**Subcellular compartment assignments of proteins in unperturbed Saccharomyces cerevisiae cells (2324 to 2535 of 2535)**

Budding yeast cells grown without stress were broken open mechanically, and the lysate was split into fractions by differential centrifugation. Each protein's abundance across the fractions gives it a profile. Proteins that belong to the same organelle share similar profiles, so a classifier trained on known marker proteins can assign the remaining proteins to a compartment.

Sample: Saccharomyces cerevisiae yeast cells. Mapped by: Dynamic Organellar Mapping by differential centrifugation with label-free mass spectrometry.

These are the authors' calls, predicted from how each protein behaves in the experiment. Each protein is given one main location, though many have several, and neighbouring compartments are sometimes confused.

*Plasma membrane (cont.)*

• YLR413W
• YMR124W
• YMR295C
• YOR1
• ZEO1

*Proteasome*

| gene name | note |
| --- | --- |
| PRE1 |  |
| PRE10 |  |
| PRE2 |  |
| PRE3 |  |
| PRE4 |  |
| PRE5 |  |
| PRE6 |  |
| PRE7 |  |
| PRE8 |  |
| PRE9 |  |
| PUP1 |  |
| PUP2 |  |
| PUP3 |  |
| RPN1 |  |
| RPN10 |  |
| RPN11 |  |
| RPN12 |  |
| RPN2 |  |
| RPN3 |  |
| RPN5 |  |
| RPN6 |  |
| RPN7 | UniProt gives nucleus |
| RPN8 |  |
| RPN9 |  |
| RPT1 |  |
| RPT2 |  |
| RPT3 |  |
| RPT4 |  |
| RPT5 |  |
| RPT6 |  |
| SCL1 |  |
| SEM1 |  |
| UBP6 |  |

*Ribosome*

• ASC1
• RPL10
• RPL11B
• RPL12B
• RPL13B
• RPL14B
• RPL15A
• RPL16A
• RPL16B
• RPL17A
• RPL17B
• RPL18B
• RPL19B
• RPL1B
• RPL20B
• RPL21A
• RPL22A
• RPL22B
• RPL23B
• RPL24A
• RPL24B
• RPL25
• RPL26B
• RPL27A
• RPL28
• RPL2B
• RPL3
• RPL30
• RPL31A
• RPL31B
• RPL32
• RPL33A
• RPL33B
• RPL34A
• RPL35B
• RPL36B
• RPL37A
• RPL37B
• RPL38
• RPL42B
• RPL43B
• RPL4A
• RPL4B
• RPL5
• RPL6A
• RPL6B
• RPL7A
• RPL8A
• RPL8B
• RPL9A
• RPL9B
• RPP0
• RPP1A
• RPP1B
• RPP2A
• RPP2B
• RPS0A
• RPS0B
• RPS10B
• RPS11B
• RPS12
• RPS13
• RPS14B
• RPS15
• RPS16B
• RPS17B
• RPS18B
• RPS19B
• RPS1A
• RPS1B
• RPS2
• RPS20
• RPS21A
• RPS21B
• RPS22B
• RPS23B
• RPS24B
• RPS25A
• RPS26A
• RPS27B
• RPS28A
• RPS29B
• RPS3
• RPS30B
• RPS31
• RPS4B
• RPS5
• RPS6B
• RPS7A
• RPS7B
• RPS8B
• RPS9B

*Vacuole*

| symbol | note |
| --- | --- |
| APE1 |  |
| APE3 |  |
| APE4 |  |
| ATG15 |  |
| ATG42 |  |
| AVT1 |  |
| AVT3 |  |
| AVT4 |  |
| BPT1 |  |
| CCC1 |  |
| COT1 |  |
| CPS1 |  |
| DAP2 |  |
| ECM14 |  |
| ECM38 |  |
| ENV7 |  |
| FET5 | UniProt gives cell membrane |
| FMP42 |  |
| FRE6 |  |
| FTH1 |  |
| FUN26 |  |
| IML1 |  |
| IVY1 |  |
| KOG1 |  |
| MAM3 |  |
| MEH1 |  |
| MNR2 |  |
| MTC5 |  |
| NCR1 |  |
| NPR3 |  |
| NYV1 |  |
| PEP4 |  |
| PFF1 |  |
| PHO8 |  |
| PHO91 |  |
| PIB2 |  |
| PMC1 |  |
| PPN1 |  |
| PRB1 |  |
| PRC1 |  |
| RTC1 |  |
| SEA4 |  |
| SLM4 |  |
| SMF3 |  |
| TCO89 |  |
| VAC14 |  |
| VAC7 |  |
| VAC8 |  |
| VAM3 |  |
| VAM6 |  |
| VAM7 |  |
| VBA1 |  |
| VBA4 |  |
| VCX1 |  |
| VHC1 |  |
| VMA1 |  |
| VMA10 |  |
| VMA13 |  |
| VMA2 |  |
| VMA4 |  |
| VMA5 |  |
| VMA6 |  |
| VMA7 |  |
| VMA8 |  |
| VPH1 |  |
| VPS41 |  |
| VSB1 |  |
| VTC2 |  |
| VTC3 |  |
| VTC4 |  |
| VTC5 |  |
| YBT1 |  |
| YCF1 |  |
| YCK3 |  |
| YDR262W |  |
| YDR415C |  |
| YLR001C |  |
| YMR160W |  |
| YPK9 |  |
| YVC1 |  |
| ZRC1 |  |
| ZRT3 |  |